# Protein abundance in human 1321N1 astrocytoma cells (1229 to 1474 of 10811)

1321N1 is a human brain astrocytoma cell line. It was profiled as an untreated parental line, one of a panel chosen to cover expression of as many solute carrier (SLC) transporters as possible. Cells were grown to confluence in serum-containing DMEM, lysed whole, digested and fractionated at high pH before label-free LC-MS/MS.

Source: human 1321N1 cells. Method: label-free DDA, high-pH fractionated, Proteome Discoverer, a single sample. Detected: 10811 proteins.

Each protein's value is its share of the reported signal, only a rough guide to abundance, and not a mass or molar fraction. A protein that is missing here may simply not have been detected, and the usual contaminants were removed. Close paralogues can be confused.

rank	gene_name	protein_name	abundance (%)
1229	SFXN3	Sideroflexin-3	0.014
1230	GNL1	Guanine nucleotide-binding protein-like 1	0.014
1231	KIF11	Kinesin-like protein KIF11	0.014
1232	ZNF326	DBIRD complex subunit ZNF326	0.014
1233	SUGT1	Protein SGT1 homolog	0.014
1234	NTMT1	N-terminal Xaa-Pro-Lys N-methyltransferase 1	0.014
1235	NOTCH2	Neurogenic locus notch homolog protein 2	0.014
1236	SYNE2	Nesprin-2	0.014
1237	POLA1	DNA polymerase alpha catalytic subunit	0.014
1238	DIS3	Exosome complex exonuclease RRP44	0.014
1239	MGME1	Mitochondrial genome maintenance exonuclease 1	0.014
1240	COPZ1	Coatomer subunit zeta-1	0.014
1241	TWF2	Twinfilin-2	0.014
1242	PSMB5	Proteasome subunit beta type-5	0.014
1243	PREP	Prolyl endopeptidase	0.014
1244	RPL37A	Large ribosomal subunit protein eL43	0.014
1245	PKN2	Serine/threonine-protein kinase N2	0.014
1246	PLOD2	Procollagen-lysine,2-oxoglutarate 5-dioxygenase 2	0.014
1247	TTC4	Tetratricopeptide repeat protein 4	0.014
1248	SUCLG2	Succinate--CoA ligase [GDP-forming] subunit beta, mitochondrial	0.014
1249	MTA1	Metastasis-associated protein MTA1	0.014
1250	EMC1	ER membrane protein complex subunit 1	0.014
1251	SRPRA	Signal recognition particle receptor subunit alpha	0.014
1252	ETFB	Electron transfer flavoprotein subunit beta	0.014
1253	ARFIP2	Arfaptin-2	0.014
1254	PLS3	Plastin-3	0.014
1255	MCTS1	Malignant T-cell-amplified sequence 1	0.014
1256	PODXL	Podocalyxin	0.014
1257	G3BP2	Ras GTPase-activating protein-binding protein 2	0.014
1258	BYSL	Bystin	0.014
1259	GBE1	1,4-alpha-glucan-branching enzyme	0.014
1260	PSMD8	26S proteasome non-ATPase regulatory subunit 8	0.014
1261	RPAP3	RNA polymerase II-associated protein 3	0.014
1262	DDX10	Probable ATP-dependent RNA helicase DDX10	0.014
1263	BZW2	eIF5-mimic protein 1	0.014
1264	COPS6	COP9 signalosome complex subunit 6	0.014
1265	TIMM44	Mitochondrial import inner membrane translocase subunit TIM44	0.014
1266	NCBP1	Nuclear cap-binding protein subunit 1	0.014
1267	ENG	Endoglin	0.014
1268	BCAS2	Pre-mRNA-splicing factor SPF27	0.014
1269	ADGRE5	Adhesion G protein-coupled receptor E5	0.014
1270	FBXL18	F-box/LRR-repeat protein 18	0.014
1271	SEC23A	Protein transport protein Sec23A	0.014
1272	FAM98A	Protein FAM98A	0.014
1273	ARMT1	Damage-control phosphatase ARMT1	0.014
1274	U2AF1	Splicing factor U2AF 35 kDa subunit	0.014
1275	RBM28	RNA-binding protein 28	0.014
1276	CLIP1	CAP-Gly domain-containing linker protein 1	0.014
1277	ERC1	ELKS/Rab6-interacting/CAST family member 1	0.014
1278	HELLS	Lymphoid-specific helicase	0.014
1279	ATP11A	Phospholipid-transporting ATPase IH	0.014
1280	PHLDB1	Pleckstrin homology-like domain family B member 1	0.014
1281	RSU1	Ras suppressor protein 1	0.014
1282	NUDCD1	NudC domain-containing protein 1	0.014
1283	STAT3	Signal transducer and activator of transcription 3	0.014
1284	SUB1	Activated RNA polymerase II transcriptional coactivator p15	0.014
1285	IKBIP	Inhibitor of nuclear factor kappa-B kinase-interacting protein	0.014
1286	ARHGAP29	Rho GTPase-activating protein 29	0.014
1287	NAPA	Alpha-soluble NSF attachment protein	0.014
1288	NOL6	Nucleolar protein 6	0.014
1289	ARHGAP1	Rho GTPase-activating protein 1	0.014
1290	DHCR24	Delta(24)-sterol reductase	0.014
1291	DHX38	Pre-mRNA-splicing factor ATP-dependent RNA helicase PRP16	0.014
1292	CAPZA2	F-actin-capping protein subunit alpha-2	0.014
1293	SAMM50	Sorting and assembly machinery component 50 homolog	0.014
1294	MPHOSPH10	U3 small nucleolar ribonucleoprotein protein MPP10	0.014
1295	MEPCE	7SK snRNA methylphosphate capping enzyme	0.014
1296	MAT2B	Methionine adenosyltransferase 2 subunit beta	0.014
1297	IDH2	Isocitrate dehydrogenase [NADP], mitochondrial	0.014
1298	MAD1L1	Mitotic spindle assembly checkpoint protein MAD1	0.014
1299	MANF	Mesencephalic astrocyte-derived neurotrophic factor	0.014
1300	VPS26A	Vacuolar protein sorting-associated protein 26A	0.014
1301	DBI	Acyl-CoA-binding protein	0.014
1302	MYO1B	Unconventional myosin-Ib	0.014
1303	NAXE	NAD(P)H-hydrate epimerase	0.014
1304	SRSF6	Serine/arginine-rich splicing factor 6	0.014
1305	TMED10	Transmembrane emp24 domain-containing protein 10	0.014
1306	CCDC51	Mitochondrial potassium channel	0.014
1307	CD2AP	CD2-associated protein	0.013
1308	GCLM	Glutamate--cysteine ligase regulatory subunit	0.013
1309	PSMA4	Proteasome subunit alpha type-4	0.013
1310	AP2A2	AP-2 complex subunit alpha-2	0.013
1311	SAR1A	Small COPII coat GTPase SAR1A	0.013
1312	SYAP1	Synapse-associated protein 1	0.013
1313	ABCF3	ATP-binding cassette sub-family F member 3	0.013
1314	GAGE1	G antigen 4	0.013
1315	RHOG	Rho-related GTP-binding protein RhoG	0.013
1316	CPSF1	Cleavage and polyadenylation specificity factor subunit 1	0.013
1317	ARMC6	Armadillo repeat-containing protein 6	0.013
1318	HGS	Hepatocyte growth factor-regulated tyrosine kinase substrate	0.013
1319	ATP5F1C	ATP synthase F(1) complex subunit gamma, mitochondrial	0.013
1320	AQR	RNA helicase aquarius	0.013
1321	MEMO1	Protein MEMO1	0.013
1322	BLTP2	Bridge-like lipid transfer protein family member 2	0.013
1323	HMOX1	Heme oxygenase 1	0.013
1324	CPNE1	Copine-1	0.013
1325	NHERF1	Na(+)/H(+) exchange regulatory cofactor NHE-RF1	0.013
1326	EMD	Emerin	0.013
1327	TM9SF2	Transmembrane 9 superfamily member 2	0.013
1328	SRSF9	Serine/arginine-rich splicing factor 9	0.013
1329	NNT	NAD(P) transhydrogenase, mitochondrial	0.013
1330	RACGAP1	Rac GTPase-activating protein 1	0.013
1331	NOP16	Nucleolar protein 16	0.013
1332	TBL2	Transducin beta-like protein 2	0.013
1333	RAB3GAP1	Rab3 GTPase-activating protein catalytic subunit	0.013
1334	NUFIP2	FMR1-interacting protein NUFIP2	0.013
1335	PPP2R2A	Serine/threonine-protein phosphatase 2A 55 kDa regulatory subunit B alpha isoform	0.013
1336	LSM4	U6 snRNA-associated Sm-like protein LSm4	0.013
1337	PGAM5	Serine/threonine-protein phosphatase PGAM5, mitochondrial	0.013
1338	NDUFS2	NADH dehydrogenase [ubiquinone] iron-sulfur protein 2, mitochondrial	0.013
1339	HMBS	Porphobilinogen deaminase	0.013
1340	EIF2B4	Translation initiation factor eIF2B subunit delta	0.013
1341	EXOC3	Exocyst complex component 3	0.013
1342	ATAD3B	ATPase family AAA domain-containing protein 3B	0.013
1343	ANKHD1	Ankyrin repeat and KH domain-containing protein 1	0.013
1344	RPA2	Replication protein A 32 kDa subunit	0.013
1345	SLC12A2	Solute carrier family 12 member 2	0.013
1346	PCNT	Pericentrin	0.013
1347	DLST	Dihydrolipoyllysine-residue succinyltransferase component of 2-oxoglutarate dehydrogenase complex, mitochondrial	0.013
1348	GPKOW	G-patch domain and KOW motifs-containing protein	0.013
1349	OPA1	Dynamin-like GTPase OPA1, mitochondrial	0.013
1350	DDX31	ATP-dependent DNA helicase DDX31	0.013
1351	TRIP11	Thyroid receptor-interacting protein 11	0.013
1352	POLR1B	DNA-directed RNA polymerase I subunit RPA2	0.013
1353	GNB1	Guanine nucleotide-binding protein G(I)/G(S)/G(T) subunit beta-1	0.013
1354	TUBGCP2	Gamma-tubulin complex component 2	0.013
1355	ZNF622	Cytoplasmic 60S subunit biogenesis factor ZNF622	0.013
1356	SBDS	Ribosome maturation protein SBDS	0.013
1357	AK1	Adenylate kinase isoenzyme 1	0.013
1358	TIPRL	TIP41-like protein	0.013
1359	SMARCA4	SWI/SNF-related matrix-associated actin-dependent regulator of chromatin subfamily A member 4	0.013
1360	RAB3GAP2	Rab3 GTPase-activating protein non-catalytic subunit	0.013
1361	AIFM1	Apoptosis-inducing factor 1, mitochondrial	0.013
1362	HDAC2	Histone deacetylase 2	0.013
1363	PFDN5	Prefoldin subunit 5	0.013
1364	GPS1	COP9 signalosome complex subunit 1	0.013
1365	PSME4	Proteasome activator complex subunit 4	0.013
1366	SLC4A1AP	Kanadaptin	0.013
1367	ARHGAP17	Rho GTPase-activating protein 17	0.013
1368	VBP1	Prefoldin subunit 3	0.013
1369	OGFOD1	Prolyl 3-hydroxylase OGFOD1	0.013
1370	ATP5PB	ATP synthase peripheral stalk subunit b, mitochondrial	0.013
1371	GABPA	GA-binding protein alpha chain	0.013
1372	PFKL	ATP-dependent 6-phosphofructokinase, liver type	0.013
1373	MYO18A	Unconventional myosin-XVIIIa	0.013
1374	CCDC6	Coiled-coil domain-containing protein 6	0.013
1375	HLTF	Helicase-like transcription factor	0.013
1376	UBR5	E3 ubiquitin-protein ligase UBR5	0.013
1377	HMGCS1	Hydroxymethylglutaryl-CoA synthase, cytoplasmic	0.013
1378	PEPD	Xaa-Pro dipeptidase	0.013
1379	MVK	Mevalonate kinase	0.013
1380	GNL3L	Guanine nucleotide-binding protein-like 3-like protein	0.013
1381	UFC1	Ubiquitin-fold modifier-conjugating enzyme 1	0.013
1382	LAMP1	Lysosome-associated membrane glycoprotein 1	0.013
1383	EMG1	Ribosomal RNA small subunit methyltransferase NEP1	0.013
1384	GOLGA2	Golgin subfamily A member 2	0.013
1385	PPP5C	Serine/threonine-protein phosphatase 5	0.013
1386	DLAT	Dihydrolipoyllysine-residue acetyltransferase component of pyruvate dehydrogenase complex, mitochondrial	0.013
1387	CTNNBL1	Beta-catenin-like protein 1	0.013
1388	MED15	Mediator of RNA polymerase II transcription subunit 15	0.013
1389	IK	Protein Red	0.013
1390	PELP1	Proline-, glutamic acid- and leucine-rich protein 1	0.013
1391	CHD2	Chromodomain-helicase-DNA-binding protein 2	0.013
1392	PGLS	6-phosphogluconolactonase	0.013
1393	PHAX	Phosphorylated adapter RNA export protein	0.013
1394	CLPX	ATP-dependent clpX-like chaperone, mitochondrial	0.013
1395	SEC24C	Protein transport protein Sec24C	0.013
1396	UBE4B	Ubiquitin conjugation factor E4 B	0.013
1397	GRPEL1	GrpE protein homolog 1, mitochondrial	0.013
1398	DHRS4	Dehydrogenase/reductase SDR family member 4	0.013
1399	TMEM214	Transmembrane protein 214	0.013
1400	USP9X	Ubiquitin carboxyl-terminal hydrolase 9X	0.013
1401	EXOSC2	Exosome complex component RRP4	0.013
1402	SORD	Sorbitol dehydrogenase	0.013
1403	SMARCC2	SWI/SNF complex subunit SMARCC2	0.013
1404	GRSF1	G-rich sequence factor 1	0.013
1405	GIT2	ARF GTPase-activating protein GIT2	0.013
1406	EIF4E	Eukaryotic translation initiation factor 4E	0.013
1407	SPAG5	Sperm-associated antigen 5	0.012
1408	MTOR	Serine/threonine-protein kinase mTOR	0.012
1409	NIP7	60S ribosome subunit biogenesis protein NIP7 homolog	0.012
1410	RNMT	mRNA cap guanine-N(7) methyltransferase	0.012
1411	TIMM29	Mitochondrial import inner membrane translocase subunit Tim29	0.012
1412	ETFA	Electron transfer flavoprotein subunit alpha, mitochondrial	0.012
1413	TPM4	Tropomyosin alpha-4 chain	0.012
1414	CDH2	Cadherin-2	0.012
1415	SPECC1L	Cytospin-A	0.012
1416	CIAO1	Probable cytosolic iron-sulfur protein assembly protein CIAO1	0.012
1417	FST	Follistatin	0.012
1418	SH3BGRL3	SH3 domain-binding glutamic acid-rich-like protein 3	0.012
1419	CISD2	CDGSH iron-sulfur domain-containing protein 2	0.012
1420	PRKAR2A	cAMP-dependent protein kinase type II-alpha regulatory subunit	0.012
1421	PBDC1	Protein PBDC1	0.012
1422	NUP160	Nuclear pore complex protein Nup160	0.012
1423	HNRNPLL	Heterogeneous nuclear ribonucleoprotein L-like	0.012
1424	MDC1	Mediator of DNA damage checkpoint protein 1	0.012
1425	KPNA4	Importin subunit alpha-3	0.012
1426	KIFC1	Kinesin-like protein KIFC1	0.012
1427	KLHL42	Kelch-like protein 42	0.012
1428	NXF1	Nuclear RNA export factor 1	0.012
1429	COPS5	COP9 signalosome complex subunit 5	0.012
1430	ANKRD17	Ankyrin repeat domain-containing protein 17	0.012
1431	BMS1	Ribosome biogenesis protein BMS1 homolog	0.012
1432	CHD8	Chromodomain-helicase-DNA-binding protein 8	0.012
1433	RBM17	Splicing factor 45	0.012
1434	BLVRA	Biliverdin reductase A	0.012
1435	TRIR	Telomerase RNA component interacting RNase	0.012
1436	GNL2	Nucleolar GTP-binding protein 2	0.012
1437	ATRX	Transcriptional regulator ATRX	0.012
1438	ATAD2	ATPase family AAA domain-containing protein 2	0.012
1439	PSMB3	Proteasome subunit beta type-3	0.012
1440	BAIAP2	BAR/IMD domain-containing adapter protein 2	0.012
1441	HMOX2	Heme oxygenase 2	0.012
1442	UNC13B	Protein unc-13 homolog B	0.012
1443	NDC80	Kinetochore protein NDC80 homolog	0.012
1444	GSS	Glutathione synthetase	0.012
1445	KIF23	Kinesin-like protein KIF23	0.012
1446	TXNDC17	Thioredoxin domain-containing protein 17	0.012
1447	QTRT1	Queuine tRNA-ribosyltransferase catalytic subunit 1	0.012
1448	RBM26	RNA-binding protein 26	0.012
1449	BUB1	Mitotic checkpoint serine/threonine-protein kinase BUB1	0.012
1450	NIBAN1	Protein Niban 1	0.012
1451	AAK1	AP2-associated protein kinase 1	0.012
1452	FKBP15	FK506-binding protein 15	0.012
1453	ECI2	Enoyl-CoA delta isomerase 2	0.012
1454	TACC3	Transforming acidic coiled-coil-containing protein 3	0.012
1455	POLDIP2	Polymerase delta-interacting protein 2	0.012
1456	FKBP9	Peptidyl-prolyl cis-trans isomerase FKBP9	0.012
1457	USP47	Ubiquitin carboxyl-terminal hydrolase 47	0.012
1458	MYH10	Myosin-10	0.012
1459	BRAT1	Integrator complex assembly factor BRAT1	0.012
1460	SMG1	Serine/threonine-protein kinase SMG1	0.012
1461	MESD	LRP chaperone MESD	0.012
1462	AMPD2	AMP deaminase 2	0.012
1463	TECR	Very-long-chain enoyl-CoA reductase	0.012
1464	MRPS7	Small ribosomal subunit protein uS7m	0.012
1465	STRN	Striatin	0.012
1466	DNTTIP2	Deoxynucleotidyltransferase terminal-interacting protein 2	0.012
1467	AKAP8L	A-kinase anchor protein 8-like	0.012
1468	ZW10	Centromere/kinetochore protein zw10 homolog	0.012
1469	DNPEP	Aspartyl aminopeptidase	0.012
1470	TCEA1	Transcription elongation factor A protein 1	0.012
1471	RIC8A	Chaperone Ric-8A	0.012
1472	LPP	Lipoma-preferred partner	0.012
1473	BCCIP	BRCA2 and CDKN1A-interacting protein	0.012
1474	PPP2CA	Serine/threonine-protein phosphatase 2A catalytic subunit alpha isoform	0.012